**NAGK – N-acetyl-D-glucosamine kinase in Homo sapiens (entries 1 to 265 of 1060)**

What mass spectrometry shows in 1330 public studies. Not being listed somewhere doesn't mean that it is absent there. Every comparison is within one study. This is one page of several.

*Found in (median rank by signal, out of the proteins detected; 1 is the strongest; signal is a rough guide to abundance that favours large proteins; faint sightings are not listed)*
- iPSC-derived microglia	rank 160 of 4800 (4 studies, 110 to 690)
- circulating osteoprogenitor cells	rank 170 of 2900 (1 study)
- monocytes (Homo sapiens with Zika virus)	rank 170 of 2800 (1 study)
- iPSC-derived macrophages	rank 240 of 4500 (4 studies, 190 to 290)
- cultured adipocytes	rank 280 of 6000 (1 study)
- macrophages	rank 230 of 3600 (2 studies, 210 to 260)
- microglia	rank 340 of 7200 (1 study)
- chronic lymphocytic leukemia cells	rank 250 of 3800 (3 studies, 150 to 360)
- gingival crevicular fluid (Homo sapiens with microbial community)	rank 210 of 2500 (1 study)
- IMR-90 cells	rank 400 of 7500 (1 study)
- gastric tumor tissue immune cells	rank 190 of 1600 (1 study)
- intermediate monocytes	rank 300 of 4100 (1 study)
- organotypic epidermis	rank 410 of 6700 (1 study)
- monocyte-derived macrophages	rank 310 of 3900 (10 studies, middle half 210 to 380)
- neutrophils	rank 290 of 3100 (4 studies, 260 to 340)
- melanoma	rank 450 of 7300 (3 studies, 410 to 930)
- placenta barrier model	rank 450 of 7000 (1 study)
- 1321N1 cells	rank 560 of 11000 (1 study)
- blood neutrophils	rank 330 of 3500 (10 studies, middle half 250 to 640)
- exocrine pancreas	rank 440 of 5800 (2 studies, 320 to 560)
- MCF7-TR cells	rank 320 of 3100 (1 study)
- skin organoid epidermis	rank 490 of 7100 (1 study)
- monocyte-derived dendritic cells	rank 270 of 2100 (1 study)
- endothelial colony forming cells	rank 550 of 8300 (1 study)
- dental pulp stem cells	rank 400 of 4400 (1 study)
- monocytes	rank 330 of 2900 (4 studies, 180 to 440)
- blood outgrowth endothelial cells	rank 560 of 8300 (1 study)
- medulloblastoma tumor	rank 570 of 8300 (1 study)
- lung endothelial cells	rank 580 of 8500 (1 study)
- brain organoids (Homo sapiens with Oropouche virus)	rank 460 of 5200 (1 study)
- cardiac endothelial cells	rank 590 of 8400 (1 study)
- tumor interstitial fluid	rank 310 of 2200 (1 study)
- monocyte-derived mature dendritic cells	rank 400 of 3900 (1 study)
- liver endothelial cells	rank 600 of 8400 (1 study)
- bone marrow stromal cells	rank 350 of 2800 (2 studies, 290 to 400)
- kidney endothelial cells	rank 620 of 8500 (1 study)
- COR-L24 cells	rank 640 of 8500 (1 study)
- lung adenocarcinoma cells	rank 530 of 5600 (3 studies, 520 to 1800)
- cancer-associated fibroblasts	rank 590 of 6700 (2 studies, 560 to 630)
- SaOS-2 cells	rank 620 of 7000 (1 study)
- Burkitt lymphoma tumor	rank 520 of 4900 (1 study)
- adipose tissue mast cells	rank 400 of 3000 (1 study)
- monocyte-derived mature dendritic cells (Homo sapiens with Human alphaherpesvirus 2)	rank 460 of 3900 (1 study)
- dermal interstitial fluid	rank 270 of 1300 (1 study)
- differentiated neurons	rank 430 of 3200 (1 study)
- monocyte-derived mature dendritic cells (Homo sapiens with Human alphaherpesvirus 1)	rank 480 of 3900 (1 study)
- esophageal epithelium	rank 390 of 2500 (1 study)
- intestine	rank 400 of 2600 (1 study)
- carotid artery	rank 360 of 2200 (1 study)
- stratum corneum	rank 470 of 3500 (1 study)
- epidermis of skin equivalent	rank 480 of 3700 (1 study)
- rectal cancer	rank 500 of 4000 (1 study)
- iPSC-derived midbrain dopaminergic neurons	rank 650 of 6800 (2 studies, 640 to 660)
- AML blasts	rank 600 of 5800 (2 studies, 360 to 850)
- choroid plexus organoids	rank 630 of 6300 (1 study)
- skin mast cells	rank 430 of 2900 (1 study)
- gingival fibroblasts (Homo sapiens with Human alphaherpesvirus 1)	rank 590 of 5200 (1 study)
- olfactory neuroepithelial cells	rank 440 of 2900 (1 study)
- mature monocyte-derived dendritic cells	rank 510 of 3800 (1 study)
- dermal lymphatic endothelial cells	rank 560 of 4600 (1 study)
- lens	rank 250 of 880 (2 studies, 220 to 270)
- vertebra	rank 630 of 5700 (1 study)
- brain endothelial cells	rank 780 of 8500 (1 study)
- medulloblastoma	rank 750 of 7700 (2 studies, 550 to 950)
- gastric tumor stroma	rank 340 of 1500 (1 study)
- intervertebral disc (Homo sapiens with Mycobacterium tuberculosis)	rank 320 of 1400 (1 study)
- lentoid bodies	rank 800 of 8700 (1 study)
- trophoblast stem cells	rank 620 of 5200 (2 studies, 470 to 770)
- bronchial epithelial cells (Homo sapiens with Severe acute respiratory syndrome-related coronavirus)	rank 640 of 5400 (1 study)
- epithelium overlying fibroblastic foci	rank 430 of 2500 (1 study)
- skin-derived mast cells	rank 560 of 4100 (1 study)
- gastric tumor tissue	rank 340 of 1500 (1 study)
- carotid atherosclerotic plaque	rank 490 of 3000 (2 studies, 480 to 500)
- alveoli	rank 340 of 1400 (1 study)
- bronchial epithelial cells (Homo sapiens with Severe acute respiratory syndrome coronavirus 2)	rank 670 of 5400 (1 study)
- iPSC-derived endothelial cells	rank 760 of 6700 (1 study)
- esophagus	rank 490 of 2800 (6 studies, 220 to 590)
- myoblasts (Homo sapiens with Zika virus)	rank 530 of 3300 (1 study)
- tonsil	rank 560 of 3600 (2 studies, 460 to 660)
- ocular surface	rank 370 of 1600 (1 study)
- mobilized peripheral blood CD34+ cells	rank 850 of 8300 (1 study)
- HUVEC	rank 730 of 6000 (7 studies, 630 to 1100)
- leukemic stem/progenitor cells	rank 830 of 7800 (1 study)
- induced neurons	rank 720 of 5900 (5 studies, 260 to 2400)
- spleen	rank 530 of 3200 (1 study)
- meibomian gland carcinoma cells	rank 580 of 3800 (1 study)
- subplate	rank 280 of 830 (1 study)
- MDA-MB-415 cells	rank 610 of 4000 (1 study)
- thyroid gland	rank 610 of 4000 (3 studies, 590 to 710)
- neuroepithelial stem cells	rank 550 of 3200 (1 study)
- osteoblasts	rank 820 of 7100 (1 study)
- lung microvascular endothelial cells	rank 660 of 4600 (1 study)
- aortic valve	rank 600 of 3800 (1 study)
- striatum	rank 290 of 840 (1 study)
- oral squamous cell carcinoma	rank 670 of 4600 (1 study)
- skin epidermis	rank 150 of 240 (1 study)
- hCMEC/D3 cells	rank 740 of 5500 (2 studies, 590 to 900)
- LX-2 cells	rank 860 of 7300 (2 studies, 830 to 890)
- lung tumor	rank 690 of 4700 (5 studies, 340 to 1300)
- brain microvascular endothelial cells	rank 710 of 4900 (5 studies, 690 to 840)
- skin fibroblasts	rank 650 of 4100 (9 studies, middle half 620 to 1200)
- NCI-H292 cells	rank 790 of 6000 (1 study)
- sputum	rank 380 of 1400 (4 studies, 240 to 490)
- small airway	rank 530 of 2600 (1 study)
- HCA2 fibroblasts	rank 460 of 2000 (1 study)
- breast tumor	rank 590 of 3200 (9 studies, middle half 360 to 620)
- mature monocyte-derived dendritic cells (Homo sapiens with human herpesvirus 2)	rank 640 of 3800 (1 study)
- iPSC-derived neurons	rank 850 of 6800 (6 studies, 550 to 1900)
- coronary artery endothelial cells	rank 650 of 3900 (4 studies, 590 to 790)
- dermis	rank 520 of 2500 (2 studies, 380 to 660)
- colon submucosa/wall	rank 570 of 3000 (1 study)
- CD8+ CAR-T cells	rank 830 of 6400 (1 study)
- low-density neutrophils	rank 600 of 3200 (1 study)
- ovarian tumor	rank 900 of 7300 (3 studies, 770 to 1000)
- cortical organoids	rank 730 of 4900 (4 studies, 500 to 960)
- internal thoracic artery endothelial cells	rank 580 of 3000 (1 study)
- ReN-derived astrocytes	rank 510 of 2300 (1 study)
- RERF-LC-KJ cells	rank 600 of 3300 (1 study)
- limbal epithelial stem cells	rank 680 of 4100 (1 study)
- teratoma	rank 620 of 3400 (1 study)
- cardiac fibroblasts	rank 610 of 3200 (2 studies, 570 to 640)
- liver metastasis	rank 900 of 7000 (1 study)
- adipocytes	rank 660 of 3700 (2 studies, 480 to 840)
- myospheres	rank 540 of 2500 (1 study)
- articular chondrocytes	rank 930 of 7200 (1 study)
- TIG-3 cells	rank 890 of 6700 (1 study)
- pelvis	rank 810 of 5400 (1 study)
- hTERT RPE-1 cells	rank 920 of 7100 (3 studies, 810 to 1900)
- meningioma	rank 440 of 1600 (2 studies, 310 to 570)
- memory T cells	rank 820 of 5500 (1 study)
- bone marrow leukemic blasts	rank 520 of 2200 (1 study)
- synovial fibroblasts	rank 860 of 6000 (1 study)
- pancreatic tumor stroma	rank 490 of 1900 (1 study)
- peripheral blood mononuclear cells	rank 860 of 5900 (5 studies, 160 to 1300)
- kidney tubules	rank 790 of 5000 (1 study)
- sonicate fluid	rank 490 of 1900 (2 studies, 400 to 580)
- tear fluid	rank 550 of 2400 (7 studies, 250 to 730)
- dermal fibroblasts	rank 830 of 5300 (10 studies, middle half 650 to 930)
- HFF-1 cells	rank 780 of 4700 (4 studies, 740 to 970)
- head and neck squamous cell carcinoma tumor	rank 1100 of 9200 (1 study)
- coronary artery smooth muscle cells	rank 690 of 3600 (2 studies, 680 to 700)
- bone marrow mesenchymal progenitor cells	rank 670 of 3500 (1 study)
- endothelial cells	rank 590 of 2700 (2 studies, 580 to 600)
- BJ-5ta cells	rank 920 of 6400 (1 study)
- upper respiratory tract swabs (Homo sapiens with Severe acute respiratory syndrome coronavirus 2)	rank 400 of 1200 (1 study)
- stem cell-derived cardiomyocyte aggregates	rank 730 of 4000 (1 study)
- SK-MEL-28 cells	rank 970 of 7000 (2 studies, 620 to 1300)
- iPSC-derived dopaminergic neurons	rank 1100 of 8800 (1 study)
- lateral ganglionic eminence	rank 320 of 770 (1 study)
- EA.hy926 cells	rank 1000 of 7900 (2 studies, 860 to 1200)
- trigeminal ganglion	rank 560 of 2300 (1 study)
- endometrium	rank 740 of 4000 (1 study)
- skeletal muscle myotubes	rank 690 of 3400 (2 studies, 420 to 960)
- honeycomb cyst airway	rank 700 of 3500 (1 study)
- medial ganglionic eminence	rank 330 of 760 (1 study)
- MRC-5 cells (Homo sapiens with Simian adenovirus Y25 with Severe acute respiratory syndrome coronavirus 2)	rank 910 of 5900 (1 study)
- dorsal subventricular zone	rank 330 of 770 (1 study)
- aortic endothelial cells	rank 930 of 6100 (2 studies, 770 to 1100)
- iPSC-derived astrocytes (Homo sapiens with JC polyomavirus)	rank 1000 of 7600 (1 study)
- mature monocyte-derived dendritic cells (Homo sapiens with human herpesvirus 1)	rank 730 of 3800 (1 study)
- nasal epithelium ALI culture (Homo sapiens with Severe acute respiratory syndrome coronavirus 2)	rank 790 of 4300 (1 study)
- KGN cells	rank 770 of 4100 (3 studies, 570 to 820)
- colorectal adenoma	rank 870 of 5200 (2 studies, 860 to 880)
- naive T cells	rank 890 of 5400 (1 study)
- pancreatic tumor	rank 860 of 5100 (4 studies, 640 to 1200)
- NCH82 cells	rank 620 of 2600 (1 study)
- SeAx cells	rank 720 of 3500 (1 study)
- perirhinal cortex	rank 850 of 4900 (1 study)
- BeWo b30 cells	rank 770 of 4000 (1 study)
- nasal epithelium ALI culture	rank 800 of 4300 (1 study)
- vertebral bone marrow	rank 340 of 760 (1 study)
- urinary bladder	rank 830 of 4600 (1 study)
- Hs68 cells	rank 420 of 1200 (1 study)
- MM.1S cells	rank 930 of 5600 (8 studies, middle half 720 to 1300)
- HFF-1 cells (Homo sapiens with Human betaherpesvirus 5)	rank 880 of 5100 (1 study)
- temporal artery	rank 800 of 4200 (1 study)
- liver sinusoidal endothelial cells	rank 1000 of 6800 (1 study)
- colon goblet cells	rank 1000 of 6800 (1 study)
- drain fluid	rank 480 of 1500 (1 study)
- saliva (microbial community with Homo sapiens)	rank 420 of 1100 (1 study)
- hESC-derived organoids	rank 1100 of 7200 (1 study)
- mature scar	rank 470 of 1400 (1 study)
- epidermis	rank 570 of 2100 (4 studies, 380 to 680)
- CD4+CCR6+ T cells	rank 890 of 5000 (1 study)
- cerebellar white matter	rank 380 of 890 (1 study)
- sperm	rank 640 of 2600 (9 studies, middle half 560 to 760)
- KURAMOCHI cells	rank 900 of 5100 (1 study)
- ACH-3P cells	rank 640 of 2600 (1 study)
- cartilage chondrocytes	rank 700 of 3100 (1 study)
- breast	rank 650 of 2600 (5 studies, 300 to 1200)
- retinal pigment epithelium	rank 1100 of 7100 (1 study)
- AC16 cells (Homo sapiens with Severe acute respiratory syndrome coronavirus 2)	rank 850 of 4400 (1 study)
- skin	rank 630 of 2400 (12 studies, middle half 500 to 700)
- BT-474 cells	rank 980 of 5800 (4 studies, 440 to 1800)
- SGBS preadipocytes	rank 660 of 2600 (1 study)
- JeKo-1 cells	rank 960 of 5500 (1 study)
- placenta	rank 510 of 1600 (3 studies, 400 to 650)
- spinal cord	rank 370 of 820 (1 study)
- podocytes	rank 670 of 2700 (2 studies, 350 to 1000)
- naive B cells	rank 750 of 3300 (2 studies, 680 to 820)
- urothelial tumor cells	rank 800 of 3700 (1 study)
- kidney tubular epithelial cells	rank 1300 of 9200 (1 study)
- bone marrow mesenchymal stromal cells	rank 920 of 4800 (2 studies, 580 to 1300)
- DKFZ-BT66 cells	rank 1000 of 5700 (1 study)
- 2-cell embryo	rank 1000 of 6100 (1 study)
- bone marrow stromal stem cells	rank 810 of 3700 (1 study)
- prostate cancer organoids	rank 1100 of 7100 (1 study)
- myoblasts	rank 690 of 2700 (2 studies, 540 to 830)
- bone marrow mesenchymal stem cells	rank 840 of 4000 (3 studies, 650 to 1500)
- stem cell-derived islets	rank 910 of 4700 (1 study)
- HFF-1 cells (Homo sapiens with Monkeypox virus)	rank 740 of 3000 (1 study)
- pancreatic duct-like organoids	rank 960 of 5200 (2 studies, 650 to 1300)
- pancreatic neuroendocrine neoplasm	rank 1100 of 7000 (1 study)
- CD34+ hematopoietic stem/progenitor cells	rank 1100 of 7000 (1 study)
- glomeruli	rank 840 of 3800 (2 studies, 650 to 1000)
- hepatic progenitor cells	rank 790 of 3400 (1 study)
- mitral valve	rank 740 of 3000 (1 study)
- pancreas	rank 810 of 3600 (6 studies, 640 to 1200)
- mesenchymal stem cells	rank 950 of 4800 (4 studies, 520 to 1700)
- anus	rank 690 of 2600 (1 study)
- nasal secretions	rank 510 of 1400 (1 study)
- AC16 cells	rank 1100 of 6500 (2 studies, 1000 to 1200)
- LGG275 astrocytoma cells	rank 1000 of 5300 (1 study)
- saliva	rank 320 of 540 (7 studies, 200 to 430)
- TT cells	rank 1200 of 8100 (1 study)
- medulla oblongata	rank 750 of 2900 (1 study)
- brain	rank 960 of 4700 (5 studies, 690 to 1100)
- iPSC-derived astrocytes	rank 1200 of 6800 (4 studies, 750 to 2800)
- tear fluid and conjunctival cells	rank 470 of 1100 (1 study)
- lymphoblastoid cells	rank 850 of 3600 (2 studies, 840 to 860)
- gingiva	rank 540 of 1400 (1 study)
- thoracic aorta	rank 1200 of 6800 (1 study)
- bronchial epithelial cells	rank 870 of 3700 (3 studies, 630 to 1900)
- cholangiocytes	rank 1200 of 7500 (1 study)
- Ramos cells	rank 1100 of 5500 (4 studies, 960 to 2600)
- exocrine pancreas parenchyma	rank 710 of 2500 (1 study)
- MRC-5 cells	rank 850 of 3500 (3 studies, 620 to 960)
- WI-38 cells	rank 720 of 2500 (1 study)
- iPSC-derived cortical neurons	rank 1100 of 5500 (2 studies, 620 to 1500)
- amniotic fluid cells	rank 680 of 2200 (2 studies, 620 to 750)
- colon	rank 960 of 4300 (8 studies, middle half 780 to 1100)
- GAMG cells	rank 1200 of 7000 (2 studies, 1200 to 1300)
- NCI-H660 cells	rank 1400 of 9500 (1 study)
- infrarenal aorta	rank 700 of 2300 (1 study)
- foreskin fibroblasts	rank 800 of 3000 (3 studies, 740 to 1400)
- pancreatic stellate cells	rank 770 of 2800 (2 studies, 710 to 830)
- WaGa cells (Homo sapiens with Merkel cell polyomavirus)	rank 950 of 4200 (1 study)
- semen	rank 620 of 1800 (1 study)
- hepatic stellate cells	rank 1200 of 6400 (1 study)
- fibroblastic foci	rank 660 of 2000 (2 studies, 500 to 810)
- temporal lobe	rank 910 of 3800 (1 study)
- OV81.2 cells	rank 1300 of 7200 (1 study)
- bone marrow	rank 920 of 3800 (2 studies, 800 to 1000)
- brainstem	rank 940 of 4000 (1 study)
- CA1 region of hippocampus	rank 1100 of 5300 (1 study)
- aortic smooth muscle cells	rank 1100 of 5300 (1 study)
- B cells	rank 800 of 2900 (3 studies, 130 to 1100)
- trophectoderm-like cells	rank 1400 of 8600 (1 study)
- pelvis bone marrow	rank 1100 of 5500 (1 study)
- BT-549 cells	rank 1200 of 5900 (4 studies, 710 to 2200)
- MFM223 and MDA-MB-231 cells	rank 1300 of 6900 (1 study)
- synovial membrane	rank 1300 of 7000 (1 study)
- olfactory bulb	rank 830 of 3000 (2 studies, 750 to 920)
- skin tumor	rank 1200 of 6500 (1 study)
- hippocampal graft (Homo sapiens with Mus musculus)	rank 1300 of 7600 (1 study)